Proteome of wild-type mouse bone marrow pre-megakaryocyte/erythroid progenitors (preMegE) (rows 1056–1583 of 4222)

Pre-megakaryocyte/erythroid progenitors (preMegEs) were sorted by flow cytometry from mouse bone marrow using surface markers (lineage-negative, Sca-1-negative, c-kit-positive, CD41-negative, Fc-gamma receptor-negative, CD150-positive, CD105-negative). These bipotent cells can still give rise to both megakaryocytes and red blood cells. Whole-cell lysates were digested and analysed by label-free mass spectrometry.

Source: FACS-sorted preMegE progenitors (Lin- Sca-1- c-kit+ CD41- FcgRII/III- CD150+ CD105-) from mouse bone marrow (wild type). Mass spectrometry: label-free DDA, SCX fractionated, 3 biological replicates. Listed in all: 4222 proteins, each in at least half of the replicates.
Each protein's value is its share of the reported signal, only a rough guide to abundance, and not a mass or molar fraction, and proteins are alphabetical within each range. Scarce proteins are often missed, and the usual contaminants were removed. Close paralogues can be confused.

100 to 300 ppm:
Abcf2 (ATP-binding cassette sub-family F member 2); Acadm (Medium-chain specific acyl-CoA dehydrogenase, mitochondrial); Acat2 (Acetyl-CoA acetyltransferase, cytosolic); Acsf2 (Medium-chain acyl-CoA ligase ACSF2, mitochondrial); Add1 (Alpha-adducin); Afg2a (ATPase family gene 2 protein homolog A); Ahctf1 (Protein ELYS); Ak3 (GTP:AMP phosphotransferase AK3, mitochondrial); Akr1b10 (aldose reductase); Ampd2 (AMP deaminase 2); Ankrd13a (Ankyrin repeat domain-containing protein 13A); Ap2a1 (AP-2 complex subunit alpha-1); Arid1b (AT-rich interactive domain-containing protein 1B).
Arrb1 (Beta-arrestin-1); As3mt (Arsenite methyltransferase); Asap1 (Arf-GAP with SH3 domain, ANK repeat and PH domain-containing protein 1); Asrgl1 (Isoaspartyl peptidase/L-asparaginase); Atad3a (ATPase family AAA domain-containing protein 3A); Atp5mg (ATP synthase F(0) complex subunit g, mitochondrial); Atp5pb (ATP synthase peripheral stalk subunit b, mitochondrial); Atp5pf (ATP synthase peripheral stalk subunit F6, mitochondrial); Atp6v1a (V-type proton ATPase catalytic subunit A); Atp6v1b2 (V-type proton ATPase subunit B, brain isoform); Bcap31 (B-cell receptor-associated protein 31); Bcas2 (Pre-mRNA-splicing factor SPF27); Brd4 (Bromodomain-containing protein 4).
Bsg (Basigin); Bud31 (Protein BUD31 homolog); Capns1 (Calpain small subunit 1); Cast (Calpastatin); Cdv3 (Protein CDV3); Ckap5 (Cytoskeleton-associated protein 5); Clint1 (Clathrin interactor 1); Clns1a (Methylosome subunit pICln); Clta (Clathrin light chain A); Cluh (Clustered mitochondria protein homolog); Cmas (N-acylneuraminate cytidylyltransferase); Cope (Coatomer subunit epsilon); Copg1 (Coatomer subunit gamma-1).
Cops2 (COP9 signalosome complex subunit 2); Cops3 (COP9 signalosome complex subunit 3); Copz1 (Coatomer subunit zeta-1); Cox7a2 (Cytochrome c oxidase subunit 7A2, mitochondrial); Cpne1 (Copine-1); Csde1 (Cold shock domain-containing protein E1); Cstf3 (Cleavage stimulation factor subunit 3); Ctnnbl1 (Beta-catenin-like protein 1); Ctsb (Cathepsin B); Cyfip2 (Cytoplasmic FMR1-interacting protein 2); Dctn1 (Dynactin subunit 1); Ddah2 (Putative hydrolase DDAH2); Ddx27 (Probable ATP-dependent RNA helicase DDX27).
Decr1 (2,4-dienoyl-CoA reductase [(3E)-enoyl-CoA-producing], mitochondrial); Dera (Deoxyribose-phosphate aldolase); Dnajb1 (DnaJ homolog subfamily B member 1); Dnajc7 (DnaJ homolog subfamily C member 7); Dnpep (Aspartyl aminopeptidase); Dnph1 (5-hydroxymethyl-dUMP N-hydrolase); Dock10 (Dedicator of cytokinesis protein 10); Drg1 (Developmentally-regulated GTP-binding protein 1); Dtymk (Thymidylate kinase); Dync1i2 (Cytoplasmic dynein 1 intermediate chain 2); Dynlrb1 (Dynein light chain roadblock-type 1); Edc4 (Enhancer of mRNA-decapping protein 4); Eefsec (Selenocysteine-specific elongation factor).
Eif6 (Eukaryotic translation initiation factor 6); Elf1 (ETS-related transcription factor Elf-1); Eml4 (Echinoderm microtubule-associated protein-like 4); Erlin2 (Erlin-2); Erp29 (Endoplasmic reticulum resident protein 29); Erp44 (Endoplasmic reticulum resident protein 44); Etfdh (Electron transfer flavoprotein-ubiquinone oxidoreductase, mitochondrial); Exosc10 (Exosome complex component 10); Fam107b (Protein FAM107B); Fam98b (Protein FAM98B); Fkbp5 (Peptidyl-prolyl cis-trans isomerase FKBP5); Fkbp8 (Peptidyl-prolyl cis-trans isomerase FKBP8); Flii (Protein flightless-1 homolog).
Fnbp1 (Formin-binding protein 1); Fto (Alpha-ketoglutarate-dependent dioxygenase FTO); Fxr1 (RNA-binding protein FXR1); Gabpa (GA-binding protein alpha chain); Galnt1 (Polypeptide N-acetylgalactosaminyltransferase 1); Gatad2a (Transcriptional repressor p66 alpha); Gbp7 (Guanylate-binding protein 7); Gls (Glutaminase kidney isoform, mitochondrial); Glyr1 (Cytokine-like nuclear factor N-PAC); Gm20425; Gmpr (GMP reductase 1); Gng12 (Guanine nucleotide-binding protein G(I)/G(S)/G(O) subunit gamma-12); Got1 (Aspartate aminotransferase, cytoplasmic).
Gpx4 (Phospholipid hydroperoxide glutathione peroxidase GPX4); Gtf2f2 (General transcription factor IIF subunit 2); Heatr1 (HEAT repeat-containing protein 1); Hibch (3-hydroxyisobutyryl-CoA hydrolase, mitochondrial); Hspa4l (Heat shock 70 kDa protein 4L); Ibtk (Inhibitor of Bruton tyrosine kinase); Ik (Protein Red); Il16 (Pro-interleukin-16); Ilk (Scaffold protein ILK); Irf2bp2 (Interferon regulatory factor 2-binding protein 2); Itgb2 (Integrin beta-2); Letm1 (Mitochondrial proton/calcium exchanger protein); Lrrfip1 (Leucine-rich repeat flightless-interacting protein 1).
Lsm4 (U6 snRNA-associated Sm-like protein LSm4); Lsm6 (U6 snRNA-associated Sm-like protein LSm6); Luc7l3 (Luc7-like protein 3); Lyar (Cell growth-regulating nucleolar protein); Lypla2 (Acyl-protein thioesterase 2); Magohb (Protein mago nashi homolog 2); Mapk14 (Mitogen-activated protein kinase 14); Mcts1 (Malignant T-cell-amplified sequence 1); Mesd (LRP chaperone MESD); Mndal (Myeloid cell nuclear differentiation antigen-like protein); Mri1 (Methylthioribose-1-phosphate isomerase); Msi2 (RNA-binding protein Musashi homolog 2); Mtdh (Protein LYRIC).
Myo18a (Unconventional myosin-XVIIIa); Myo1g (Unconventional myosin-Ig); Naa10 (N-alpha-acetyltransferase 10); Naa40 (N-alpha-acetyltransferase 40); Naa50 (N-alpha-acetyltransferase 50); Nampt (Nicotinamide phosphoribosyltransferase); Naxe (NAD(P)H-hydrate epimerase); Ncapd2 (Condensin complex subunit 1); Ndrg1 (Protein NDRG1); Ndufa10 (NADH dehydrogenase [ubiquinone] 1 alpha subcomplex subunit 10, mitochondrial); Ndufa8 (NADH dehydrogenase [ubiquinone] 1 alpha subcomplex subunit 8); Ndufa9 (NADH dehydrogenase [ubiquinone] 1 alpha subcomplex subunit 9, mitochondrial); Ndufb10 (NADH dehydrogenase [ubiquinone] 1 beta subcomplex subunit 10).
Ndufs6 (NADH dehydrogenase [ubiquinone] iron-sulfur protein 6, mitochondrial); Nfatc2ip (NFATC2-interacting protein); Nifk (MKI67 FHA domain-interacting nucleolar phosphoprotein); Nmral1 (NmrA-like family domain-containing protein 1); Npepps (Puromycin-sensitive aminopeptidase); Npl (N-acetylneuraminate lyase); Nrgn (Neurogranin); Nt5c3a (Cytosolic 5'-nucleotidase 3A); Nup133 (Nuclear pore complex protein Nup133); Nup153 (Nuclear pore complex protein Nup153); Nup50 (Nuclear pore complex protein Nup50); Opa1 (Dynamin-like GTPase OPA1, mitochondrial); Pacsin2 (Protein kinase C and casein kinase substrate in neurons protein 2).
Pak1ip1 (p21-activated protein kinase-interacting protein 1); Pbrm1 (Protein polybromo-1); Pdcd5 (Programmed cell death protein 5); Pdha1 (Pyruvate dehydrogenase E1 component subunit alpha, somatic form, mitochondrial); Pdxk (Pyridoxal kinase); Phf5a (PHD finger-like domain-containing protein 5A); Pik3r1 (Phosphatidylinositol 3-kinase regulatory subunit alpha); Pitpna (Phosphatidylinositol transfer protein alpha isoform); Plaa (Phospholipase A-2-activating protein); Plcg2 (1-phosphatidylinositol 4,5-bisphosphate phosphodiesterase gamma-2); Pola2 (DNA polymerase alpha subunit B); Pold3 (DNA polymerase delta subunit 3); Polr2c (DNA-directed RNA polymerase II subunit RPB3).
Ppie (Peptidyl-prolyl cis-trans isomerase E); Ppp1ca (Serine/threonine-protein phosphatase PP1-alpha catalytic subunit); Ppp1cb (Serine/threonine-protein phosphatase PP1-beta catalytic subunit); Ppp1r7 (Protein phosphatase 1 regulatory subunit 7); Ppp1r9b (Neurabin-2); Ppp2cb (Serine/threonine-protein phosphatase 2A catalytic subunit beta isoform); Ppp2r2a (Serine/threonine-protein phosphatase 2A 55 kDa regulatory subunit B alpha isoform); Ppp5c (Serine/threonine-protein phosphatase 5); Prim1 (DNA primase small subunit); Prmt5 (Protein arginine N-methyltransferase 5); Prp4k (Serine/threonine-protein kinase PRP4 homolog); Prpf38a (Pre-mRNA-splicing factor 38A); Psmb3 (Proteasome subunit beta type-3).
Psmb4 (Proteasome subunit beta type-4); Psmd8 (26S proteasome non-ATPase regulatory subunit 8); Psmg1 (Proteasome assembly chaperone 1); Ptpn11 (Tyrosine-protein phosphatase non-receptor type 11); Pus1 (Pseudouridylate synthase 1 homolog); Pycr2 (Pyrroline-5-carboxylate reductase 2); Pym1 (Partner of Y14 and mago); Q91V76 (Ester hydrolase C11orf54 homolog); Rab14 (Ras-related protein Rab-14); Rab1b (Ras-related protein Rab-1B); Rbm17 (Splicing factor 45); Rbm22 (Pre-mRNA-splicing factor RBM22); Rcc1 (Regulator of chromosome condensation).
Rcor1 (REST corepressor 1); Rfc3 (Replication factor C subunit 3); Ripor1 (Rho family-interacting cell polarization regulator 1); Rnpep (Aminopeptidase B); Rpa2 (Replication protein A 32 kDa subunit); Rps29 (Small ribosomal subunit protein uS14); Rps6ka3 (Ribosomal protein S6 kinase alpha-3); Rrp12 (RRP12-like protein); S100a13 (Protein S100-A13); Sash3 (SAM and SH3 domain-containing protein 3); Sbds (Ribosome maturation protein SBDS); Scp2 (Sterol carrier protein 2); Sdsl (Serine dehydratase-like).
Sec23b (Protein transport protein Sec23B); Sec24c (SEC24 homolog C, COPII coat complex component); Septin1 (Septin-1); Sf3a2 (Splicing factor 3A subunit 2); Sf3b6 (Splicing factor 3B subunit 6); Sfxn3 (Sideroflexin-3); Sh3bgrl3 (SH3 domain-binding glutamic acid-rich-like protein 3); Sin3a (Paired amphipathic helix protein Sin3a); Skic8 (Superkiller complex protein 8); Snap23 (Synaptosomal-associated protein 23); Snx3 (Sorting nexin-3); Snx6 (Sorting nexin-6); Sp110 (Sp110 nuclear body protein).
Srp14 (Signal recognition particle 14 kDa protein); Srpk1 (SRSF protein kinase 1); Srsf5 (Serine/arginine-rich splicing factor 5); Stag2 (Cohesin subunit SA-2); Stat3 (Signal transducer and activator of transcription 3); Stoml2 (Stomatin-like protein 2, mitochondrial); Sugt1 (Protein SGT1 homolog); Sumo1 (Small ubiquitin-related modifier 1); Sun2 (SUN domain-containing protein 2); Sympk (Symplekin); Tap1 (Antigen peptide transporter 1); Tapbp (Tapasin); Tbl1x (F-box-like/WD repeat-containing protein TBL1X).
Tgfb1 (Transforming growth factor beta-1 proprotein); Tmed10 (Transmembrane emp24 domain-containing protein 10); Tmx1 (Thioredoxin-related transmembrane protein 1); Tomm34 (Mitochondrial import receptor subunit TOM34); Trip12 (E3 ubiquitin-protein ligase TRIP12); Trmt112 (Multifunctional methyltransferase subunit TRM112-like protein); Tsnax (Translin-associated protein X); Tut7 (Terminal uridylyltransferase 7); Txlna (Alpha-taxilin); Txndc17 (Thioredoxin domain-containing protein 17); Txndc5 (Thioredoxin domain-containing protein 5); Ubap2 (Ubiquitin-associated protein 2); Ube2k (Ubiquitin-conjugating enzyme E2 K).
Ube3a (Ubiquitin-protein ligase E3A); Ubr4 (E3 ubiquitin-protein ligase UBR4); Uqcrh (Cytochrome b-c1 complex subunit 6, mitochondrial); Usp39 (Ubiquitin carboxyl-terminal hydrolase 39); Usp4 (Ubiquitin carboxyl-terminal hydrolase 4); Usp9x (Ubiquitin carboxyl-terminal hydrolase 9X); Vasp (Vasodilator-stimulated phosphoprotein); Vav1 (Proto-oncogene vav); Vcpip1 (Deubiquitinating protein VCPIP1); Vps4b (Vacuolar protein sorting-associated protein 4B); Wdhd1 (WD repeat and HMG-box DNA-binding protein 1); Wdr3 (WD repeat-containing protein 3); Xpnpep1 (Xaa-Pro aminopeptidase 1).
Xpo5 (Exportin-5); Xrcc5 (X-ray repair cross-complementing protein 5); Yy1 (Transcriptional repressor protein YY1); Zc3h13 (Zinc finger CCCH domain-containing protein 13); Zc3h15 (Zinc finger CCCH domain-containing protein 15); Zc3h18 (Zinc finger CCCH domain-containing protein 18); Zc3h4 (Zinc finger CCCH domain-containing protein 4); Zfr (Zinc finger RNA-binding protein); Znf207 (BUB3-interacting and GLEBS motif-containing protein ZNF207); Znf512 (Zinc finger protein 512); Zranb2 (Zinc finger Ran-binding domain-containing protein 2).

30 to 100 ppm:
Abhd14b (Putative protein-lysine deacylase ABHD14B); Abi1 (Abl interactor 1); Acad9 (Complex I assembly factor ACAD9, mitochondrial); Acap1 (Arf-GAP with coiled-coil, ANK repeat and PH domain-containing protein 1); Acot2 (Acyl-coenzyme A thioesterase 2, mitochondrial); Acss1 (Acetyl-coenzyme A synthetase 2-like, mitochondrial); Acss2 (Acetyl-coenzyme A synthetase, cytoplasmic); Ada (Adenosine deaminase); Adam10 (Disintegrin and metalloproteinase domain-containing protein 10); Add3 (Gamma-adducin); Adi1 (Acireductone dioxygenase); Adrm1 (Proteasomal ubiquitin receptor ADRM1); Adss1 (Adenylosuccinate synthetase isozyme 1); Agk (Acylglycerol kinase, mitochondrial); Aip (AH receptor-interacting protein); Akr1c13 (Aldo-keto reductase family 1 member C13); Ankhd1 (Ankyrin repeat and KH domain containing 1); Ap3b1 (AP-3 complex subunit beta-1); Apeh (Acylamino-acid-releasing enzyme); Apoe (Apolipoprotein E); Apool (MICOS complex subunit Mic27); Arf1/Arf3/Arf2 (ADP-ribosylation factor 1); Arhgef1 (Rho guanine nucleotide exchange factor 1); Arhgef6 (Rho guanine nucleotide exchange factor 6); Arih1 (E3 ubiquitin-protein ligase ARIH1); Ash2l (Set1/Ash2 histone methyltransferase complex subunit ASH2); Asl (Argininosuccinate lyase); Atp2a3 (Sarcoplasmic/endoplasmic reticulum calcium ATPase 3); Atp5mf (ATP synthase F(0) complex subunit f, mitochondrial).
Atp6v1g1 (V-type proton ATPase subunit G 1); Atxn10 (Ataxin-10); Bacc1 (BPTF-associated chromatin complex component 1); Baz1a (Bromodomain adjacent to zinc finger domain protein 1A); Blvra (Biliverdin reductase A); Bms1 (BMS1 homolog, ribosome assembly protein (Yeast)); Bop1 (Ribosome biogenesis protein BOP1); Bzw2 (eIF5-mimic protein 1); Carm1 (Histone-arginine methyltransferase CARM1); Cc2d1b (Coiled-coil and C2 domain-containing protein 1B); Cdc16 (Cell division cycle protein 16 homolog); Cdc40 (Pre-mRNA-processing factor 17); Cdc73 (Parafibromin); Cebpz (CCAAT/enhancer-binding protein zeta); Celf1 (CUGBP Elav-like family member 1); Cenpv (Centromere protein V); Cfdp1 (Craniofacial development protein 1); Cggbp1 (CGG triplet repeat-binding protein 1); Champ1 (Chromosome alignment-maintaining phosphoprotein 1); Chchd3 (MICOS complex subunit Mic19); Chtop (Chromatin target of PRMT1 protein); Cisd1 (CDGSH iron-sulfur domain-containing protein 1); Clasp2 (CLIP-associating protein 2); Cnn2 (Calponin-2); Cops5 (COP9 signalosome complex subunit 5); Cops8 (COP9 signalosome complex subunit 8); Cpsf3 (Cleavage and polyadenylation specificity factor subunit 3); Cpsf7 (Cleavage and polyadenylation specificity factor subunit 7); Crnkl1 (Crooked neck-like protein 1).
Cstb (Cystatin-B); Cstf1 (Cleavage stimulation factor subunit 1); Ctdp1 (RNA polymerase II subunit A C-terminal domain phosphatase); Ctnnd1 (Catenin delta-1); Ctps2 (CTP synthase 2); Ctr9 (RNA polymerase-associated protein CTR9 homolog); Cttn (Src substrate cortactin); Cul4b (Cullin-4B); Cul5 (Cullin-5); Cux1 (Homeobox protein cut-like 1); Cyc1 (Cytochrome c1, heme protein, mitochondrial); Dach1 (Dachshund homolog 1); Ddx47 (Probable ATP-dependent RNA helicase DDX47); Dido1 (Death-inducer obliterator 1); Dock11 (Dedicator of cytokinesis protein 11); Dock8 (Dedicator of cytokinesis protein 8); Dpy30 (Protein dpy-30 homolog); Edf1 (Endothelial differentiation-related factor 1); Ehd4 (EH domain-containing protein 4); Ehmt2 (Histone-lysine N-methyltransferase EHMT2); Eif4ebp2 (Eukaryotic translation initiation factor 4E-binding protein 2); Elmo1 (Engulfment and cell motility protein 1); Eloc (Elongin-C); Elp1 (Elongator complex protein 1); Eps15 (Epidermal growth factor receptor substrate 15); Eps15l1 (Epidermal growth factor receptor substrate 15-like 1); Fip1l1 (Pre-mRNA 3'-end-processing factor FIP1); Frg1 (Protein FRG1); Ftsj3 (pre-rRNA 2'-O-ribose RNA methyltransferase FTSJ3).
Fubp3 (Far upstream element (FUSE) binding protein 3); Gadd45gip1 (Large ribosomal subunit protein mL64); Gatad2b (Transcriptional repressor p66-beta); Gatm (Glycine amidinotransferase, mitochondrial); Gdi1 (Rab GDP dissociation inhibitor alpha); Gemin5 (Gem-associated protein 5); Gfus (GDP-L-fucose synthase); Glb1 (Beta-galactosidase); Gpd1l (Glycerol-3-phosphate dehydrogenase 1-like protein); Gps1 (COP9 signalosome complex subunit 1); Grhpr (Glyoxylate reductase/hydroxypyruvate reductase); Grn (Progranulin); Gusb (Beta-glucuronidase); Hdac1 (Histone deacetylase 1); Hexa (Beta-hexosaminidase subunit alpha); Hexb (Beta-hexosaminidase subunit beta); Hibadh (3-hydroxyisobutyrate dehydrogenase, mitochondrial); Hmgcl (Hydroxymethylglutaryl-CoA lyase, mitochondrial); Hnrnph3 (Heterogeneous nuclear ribonucleoprotein H3); Hpf1 (Histone PARylation factor 1); Hspa14 (Heat shock 70 kDa protein 14); Htatsf1 (17S U2 SnRNP complex component HTATSF1); Iars2 (Isoleucine--tRNA ligase, mitochondrial); Ifi35 (Interferon-induced 35 kDa protein homolog); Ipo9 (Importin-9); Isoc1 (Isochorismatase domain-containing protein 1); Ist1 (IST1 homolog); Kctd1 (BTB/POZ domain-containing protein KCTD1); Kmt2b (Histone-lysine N-methyltransferase 2B).
Kpna3 (Importin subunit alpha-4); Lars2 (Probable leucine--tRNA ligase, mitochondrial); Lig3 (DNA ligase); Lmna (Prelamin-A/C); Lrch4 (Leucine-rich repeat and calponin homology domain-containing protein 4); Lxn (Latexin); Lyn (Tyrosine-protein kinase Lyn); Macrod1 (ADP-ribose glycohydrolase MACROD1); Manf (Mesencephalic astrocyte-derived neurotrophic factor); Map4 (Microtubule-associated protein 4); Mdc1 (Mediator of DNA damage checkpoint protein 1); Mdn1 (Midasin); Mob1b/Mob1a (MOB kinase activator 1B); Mob4 (MOB-like protein phocein); Mocs3 (Adenylyltransferase and sulfurtransferase MOCS3); Mphosph10 (U3 small nucleolar ribonucleoprotein protein MPP10); Mpp1 (55 kDa erythrocyte membrane protein); Mrto4 (mRNA turnover protein 4 homolog); Msra (Mitochondrial peptide methionine sulfoxide reductase); Mtarc2 (Mitochondrial amidoxime reducing component 2); Mtatp8 (ATP synthase F(0) complex subunit 8); Naxd (ATP-dependent (S)-NAD(P)H-hydrate dehydratase); Ncbp1 (Nuclear cap-binding protein subunit 1); Ndufs5 (NADH dehydrogenase [ubiquinone] iron-sulfur protein 5); Ndufv2 (NADH dehydrogenase [ubiquinone] flavoprotein 2, mitochondrial); Nmt1 (Glycylpeptide N-tetradecanoyltransferase 1); Nol8 (Nucleolar protein 8); Nomo1 (BOS complex subunit NOMO1); Nop10 (H/ACA ribonucleoprotein complex subunit 3).
Npc2 (NPC intracellular cholesterol transporter 2); Npepl1 (Probable aminopeptidase NPEPL1); Nup88 (Nuclear pore complex protein Nup88); Nvl (Nuclear valosin-containing protein-like); Ociad1 (OCIA domain-containing protein 1); Oxsr1 (Serine/threonine-protein kinase OSR1); Pabpc4 (Polyadenylate-binding protein); Papola (Poly(A) polymerase alpha); Parn (Poly(A)-specific ribonuclease PARN); Pbdc1 (Protein PBDC1); Pcca (Propionyl-CoA carboxylase alpha chain, mitochondrial); Pcnp (PEST proteolytic signal-containing nuclear protein); Pcnt (Pericentrin); Pdap1 (28 kDa heat- and acid-stable phosphoprotein); Pdcd10 (Programmed cell death protein 10); Pes1 (Pescadillo homolog); Pfdn2 (Prefoldin subunit 2); Pfdn5 (Prefoldin subunit 5); Pgp (Glycerol-3-phosphate phosphatase); Pgrmc1 (Membrane-associated progesterone receptor component 1); Pin1 (Peptidyl-prolyl cis-trans isomerase NIMA-interacting 1); Pin4 (Peptidyl-prolyl cis-trans isomerase NIMA-interacting 4); Plek (Pleckstrin); Pnkp (Bifunctional polynucleotide phosphatase/kinase); Pold2 (DNA polymerase delta subunit 2); Polr2e (DNA-directed RNA polymerases I, II, and III subunit RPABC1); Ppil1 (Peptidyl-prolyl cis-trans isomerase-like 1); Ppil4 (Peptidyl-prolyl cis-trans isomerase-like 4); Ppme1 (Protein phosphatase methylesterase 1).
Ppp1r12a (Protein phosphatase 1 regulatory subunit 12A); Ppp1r8 (Nuclear inhibitor of protein phosphatase 1); Ppp2r5d (Serine/threonine-protein phosphatase 2A 56 kDa regulatory subunit); Ppp4r2 (Serine/threonine-protein phosphatase 4 regulatory subunit 2); Prkaa1 (5'-AMP-activated protein kinase catalytic subunit alpha-1); Prkacb (cAMP-dependent protein kinase catalytic subunit beta); Prkar1a (cAMP-dependent protein kinase type I-alpha regulatory subunit); Prpf38b (Pre-mRNA-splicing factor 38B); Prpsap1 (Phosphoribosyl pyrophosphate synthase-associated protein 1); Prrc2a (Protein PRRC2A); Psmb10 (Proteasome subunit beta type-10); Psmd9 (26S proteasome non-ATPase regulatory subunit 9); Ptgr1 (Prostaglandin reductase 1); Ptgr2 (Prostaglandin reductase 2); Ptpn7 (Tyrosine-protein phosphatase non-receptor type 7); Ptrh2 (Peptidyl-tRNA hydrolase 2, mitochondrial); Pum1 (Pumilio homolog 1); Pum3 (Pumilio homolog 3); Pura (Transcriptional activator protein Pur-alpha); Purb (Transcriptional regulator protein Pur-beta); Pycr3 (Pyrroline-5-carboxylate reductase 3); Qki (KH domain-containing RNA-binding protein QKI); Rab10 (Ras-related protein Rab-10); Rab18 (Ras-related protein Rab-18); Rab8a (Ras-related protein Rab-8A); Rbm10 (RNA-binding protein 10); Rbm15 (RNA-binding protein 15); Rbm26 (RNA-binding protein 26); Rigi (Antiviral innate immune response receptor RIG-I).
Rps6ka5 (Ribosomal protein S6 kinase alpha-5); Rrp9 (U3 small nucleolar RNA-interacting protein 2); Rrs1 (Ribosome biogenesis regulatory protein homolog); Rtf1 (RNA polymerase-associated protein RTF1 homolog); Safb2 (Scaffold attachment factor B2); Scfd1 (Sec1 family domain-containing protein 1); Sec22b (Vesicle-trafficking protein SEC22b); Seh1l (Nucleoporin SEH1); Sf3b4 (Splicing factor 3B subunit 4); Sf3b5 (Splicing factor 3B subunit 5); Sgta (Small glutamine-rich tetratricopeptide repeat-containing protein alpha); Sh3glb1 (Endophilin-B1); Sh3kbp1 (SH3 domain-containing kinase-binding protein 1); Smap (Small acidic protein); Smap2 (Stromal membrane-associated protein 2); Smarcb1 (SWI/SNF-related matrix-associated actin-dependent regulator of chromatin subfamily B member 1); Smndc1 (Survival of motor neuron-related-splicing factor 30); Sms (Spermine synthase); Snx2 (Sorting nexin-2); Sp100 (Nuclear autoantigen Sp-100); Spcs2 (Signal peptidase complex subunit 2); Ss18 (Protein SSXT); Ssr1 (Translocon-associated protein subunit alpha); Stk38 (Serine/threonine-protein kinase 38); Tap2 (Antigen peptide transporter 2); Tbl3 (Transducin beta-like protein 3); Tes (Testin); Tgtp1 (T-cell-specific guanine nucleotide triphosphate-binding protein 1); Thoc1 (THO complex subunit 1).
Thoc6 (THO complex subunit 6 homolog); Thumpd3 (tRNA (guanine(6)-N(2))-methyltransferase THUMP3); Tial1 (Nucleolysin TIAR); Timm44 (Mitochondrial import inner membrane translocase subunit TIM44); Timm8a1 (Mitochondrial import inner membrane translocase subunit Tim8 A); Timm9 (Mitochondrial import inner membrane translocase subunit Tim9); Tiprl (TIP41-like protein); Tomm22 (Mitochondrial import receptor subunit TOM22 homolog); Tp53bp1 (TP53-binding protein 1); Trmt6 (tRNA (adenine(58)-N(1))-methyltransferase non-catalytic subunit TRM6); Trnt1 (CCA tRNA nucleotidyltransferase 1, mitochondrial); Ttc38 (Tetratricopeptide repeat protein 38); Tubb2b (Tubulin beta-2B chain); Uap1l1 (UDP-N-acetylhexosamine pyrophosphorylase-like protein 1); Uchl5 (Ubiquitin carboxyl-terminal hydrolase isozyme L5); Ufm1 (Ubiquitin-fold modifier 1); Uhrf1 (E3 ubiquitin-protein ligase UHRF1); Uqcrb (Cytochrome b-c1 complex subunit 7); Uqcrfs1 (Cytochrome b-c1 complex subunit Rieske, mitochondrial); Uso1 (General vesicular transport factor p115); Usp47 (Ubiquitin carboxyl-terminal hydrolase 47); Utp14a (U3 small nucleolar RNA-associated protein 14 homolog A); Utp15 (U3 small nucleolar RNA-associated protein 15 homolog); Utp18 (U3 small nucleolar RNA-associated protein 18 homolog); Vamp8 (Vesicle-associated membrane protein 8); Vta1 (Vacuolar protein sorting-associated protein VTA1 homolog); Wapl (Wings apart-like protein homolog); Wdr77 (Methylosome protein WDR77); Wdr82 (WD repeat-containing protein 82).
Xab2 (Pre-mRNA-splicing factor SYF1); Xrcc6 (X-ray repair cross-complementing protein 6); Ythdf1 (YTH domain-containing family protein 1); Zc3h11a (Zinc finger CCCH domain-containing protein 11A); Zc3hav1 (Zinc finger CCCH-type antiviral protein 1); Zc3hc1 (Zinc finger C3HC-type protein 1); Zcchc8 (Zinc finger CCHC domain-containing protein 8); Znf22 (Zinc finger protein 22); Zpr1 (Zinc finger protein ZPR1).